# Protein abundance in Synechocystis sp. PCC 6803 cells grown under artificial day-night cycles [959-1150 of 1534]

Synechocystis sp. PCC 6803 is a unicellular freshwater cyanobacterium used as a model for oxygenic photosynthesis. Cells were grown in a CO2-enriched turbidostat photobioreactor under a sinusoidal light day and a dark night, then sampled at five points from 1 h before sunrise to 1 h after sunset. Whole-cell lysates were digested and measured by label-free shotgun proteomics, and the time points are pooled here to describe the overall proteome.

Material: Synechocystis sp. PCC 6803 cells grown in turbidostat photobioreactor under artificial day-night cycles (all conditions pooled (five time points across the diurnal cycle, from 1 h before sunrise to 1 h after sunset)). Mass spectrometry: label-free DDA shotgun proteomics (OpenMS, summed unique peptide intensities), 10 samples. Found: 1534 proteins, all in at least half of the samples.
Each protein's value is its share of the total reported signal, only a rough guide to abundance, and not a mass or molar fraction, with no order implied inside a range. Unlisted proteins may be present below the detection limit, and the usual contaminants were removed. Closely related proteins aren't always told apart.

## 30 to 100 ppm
gene or accession	name
aroK	Shikimate kinase
ccmN	Carboxysome assembly protein CcmN
chlB	Light-independent protochlorophyllide reductase subunit B
chlM	Magnesium-protoporphyrin O-methyltransferase
coaE	Dephospho-CoA kinase
cph1	Phytochrome-like protein Cph1
crtB	15-cis-phytoene synthase
cry	Cryptochrome DASH
ctpA	Carboxyl-terminal-processing protease
cysS	Cysteine--tRNA ligase
frp	Fluorescence recovery protein
fumC	Fumarate hydratase class II
ggpS	Glucosylglycerol-phosphate synthase
ggt	Glutathione hydrolase proenzyme
ggtA	Osmoprotective compounds uptake ATP-binding protein GgtA
hisF	Imidazole glycerol phosphate synthase subunit HisF
hypB	Hydrogenase maturation factor HypB
icfG	Protein IcfG
ispF	2-C-methyl-D-erythritol 2,4-cyclodiphosphate synthase
ispH	4-hydroxy-3-methylbut-2-enyl diphosphate reductase
MgdE	Monoglucosyldiacylglycerol epimerase
mnmA	tRNA-specific 2-thiouridylase MnmA
mnmE	tRNA modification GTPase MnmE
moaC/mobA	Molybdenum cofactor biosynthesis bifunctional protein
moeA	Molybdopterin molybdenumtransferase
murA	UDP-N-acetylglucosamine 1-carboxyvinyltransferase
murG	UDP-N-acetylglucosamine--N-acetylmuramyl-(pentapeptide) pyrophosphoryl-undecaprenol N-acetylglucosamine transferase
nifJ	Putative pyruvate-flavodoxin oxidoreductase
nrdR	Transcriptional repressor NrdR
pdxA	4-hydroxythreonine-4-phosphate dehydrogenase
pdxH	Pyridoxine/pyridoxamine 5'-phosphate oxidase
ppk	Polyphosphate kinase
prmA	Ribosomal protein L11 methyltransferase
pth	Peptidyl-tRNA hydrolase
purS	Phosphoribosylformylglycinamidine synthase subunit PurS
pyrR	Bifunctional protein PyrR
raf1	RuBisCO accumulation factor 1
rnhA	Ribonuclease HI
rplS	Large ribosomal subunit protein bL19
rsmG	Ribosomal RNA small subunit methyltransferase G
sfsA	Sugar fermentation stimulation protein homolog
sll0005	Uncharacterized protein sll0005
sll0048	Sll0048 protein
sll0068	Sll0068 protein
sll0096	Sll0096 protein
sll0147	Sll0147 protein
sll0216	Sll0216 protein
sll0244	
sll0260	UPF0053 protein sll0260
sll0306	
sll0318	Sll0318 protein
sll0325	Sll0325 protein
sll0394	Sll0394 protein
sll0441	Sll0441 protein
sll0489	ABC transporter
sll0575	
sll0585	Sll0585 protein
sll0623	Sll0623 protein
sll0645	Sll0645 protein
sll0672	Cation-transporting ATPase E1-E2 ATPase
sll0702	Sll0702 protein
sll0783	Sll0783 protein
sll0815	Sll0815 protein
sll0995	Sll0995 protein
sll1020	Sll1020 protein
sll1041	ABC transporter
sll1071	Sll1071 protein
sll1174	Sll1174 protein
sll1181	
sll1186	Sll1186 protein
sll1233	Sll1233 protein
sll1253	A-adding tRNA nucleotidyltransferase
sll1265	Sll1265 protein
sll1272	Sll1272 protein
sll1290	Uncharacterized ribonuclease sll1290
sll1296	histidine kinase
sll1329	Monophosphatase
sll1367	Sll1367 protein
sll1387	Sll1387 protein
sll1395	
sll1400	Sll1400 protein
sll1483	Protein sll1483
sll1662	
sll1672	Circadian input-output histidine kinase CikA
sll1675	Sll1675 protein
sll1825	Aklaviketone reductase
sll1837	Sll1837 protein
sll1854	
sll1863	Sll1863 protein
sll1870	ABC transporter
sll1967	Uncharacterized RNA methyltransferase sll1967
sll5033	Sll5033 protein
sll7043	Uncharacterized protein
sll7062	CRISPR system ring nuclease SSO1393-like domain-containing protein
sll7087	CRISPR type III-associated protein domain-containing protein
sll7089	CRISPR-associated RAMP Cmr3
slr0007	Slr0007 protein
slr0021	Putative protease slr0021
slr0065	Slr0065 protein
slr0088	
slr0106	Slr0106 protein
slr0171	
slr0191	
slr0233	Thioredoxin-like protein slr0233
slr0251	ABC transporter
slr0323	
slr0338	Slr0338 protein
slr0351	Slr0351 protein
slr0384	Slr0384 protein
slr0387	
slr0440	Slr0440 protein
slr0451	
slr0455	Slr0455 protein
slr0468	Slr0468 protein
slr0477	
slr0554	Slr0554 protein
slr0582	Slr0582 protein
slr0591	Ribonucleoside-diphosphate reductase subunit beta
slr0592	Slr0592 protein
slr0624	UDP-N-acetylglucosamine 2-epimerase (non-hydrolyzing)
slr0677	Putative biopolymer transport protein ExbB-like 2
slr0698	Slr0698 protein
slr0723	Slr0723 protein
slr0727	Slr0727 protein
slr0740	Slr0740 protein
slr0765	Slr0765 protein
slr0806	Slr0806 protein
slr0891	
slr0918	Methionine aminopeptidase A
slr0929	Slr0929 protein
slr0938	
slr0955	Uncharacterized tRNA/rRNA methyltransferase slr0955
slr0969	
slr0984	
slr0990	Slr0990 protein
slr1024	Slr1024 protein
slr1043	Slr1043 protein
slr1064	
slr1073	Slr1073 protein
slr1109	
slr1127	Slr1127 protein
slr1203	Slr1203 protein
slr1211	
slr1227	
slr1340	Slr1340 protein
slr1362	Slr1362 protein
slr1397	Slr1397 protein
slr1398	Slr1398 protein
slr1407	Slr1407 protein
slr1414	histidine kinase
slr1434	
slr1435	
slr1507	Slr1507 protein
slr1541	Slr1541 protein
slr1579	Slr1579 protein
slr1657	PleD gene product
slr1686	Slr1686 protein
slr1721	Slr1721 protein
slr1739	Photosystem II reaction center Psb28 protein
slr1773	Slr1773 protein
slr1784	
slr1818	Slr1818 protein
slr1819	Uncharacterized protein slr1819
slr1861	Slr1861 protein
slr1932	Slr1932 protein
slr1949	Thylakoid membrane protein slr1949
slr2047	PhoH-like protein
slr2053	Slr2053 protein
slr2084	Slr2084 protein
slr2100	Regulatory components of sensory transduction system
slr2108	
slr2122	Slr2122 protein
slr2141	Methylenetetrahydrofolate reductase
slr2143	
slr5071	Uncharacterized protein
slr6102	Type I restriction enzyme endonuclease subunit
slr6110	Slr6110 protein
slr7024	Slr7024 protein
slr7060	Slr7060 protein
slr7061	CRISPR-associated protein TM1812
slr8030	Slr8030 protein
speA1	Biosynthetic arginine decarboxylase 1
spoT	Probable guanosine-3',5'-bis(diphosphate) 3'-pyrophosphohydrolase
ssl2717	Ssl2717 protein
ssr2781	Ssr2781 protein
ssr2857	Ssr2857 protein
ssr3188	Ssr3188 protein
ssr3304	Ssr3304 protein
ssr3341	Ssr3341 protein
stpA	Glucosylglycerol-phosphate phosphatase
suhB	Inositol-1-monophosphatase
surE	5'-nucleotidase SurE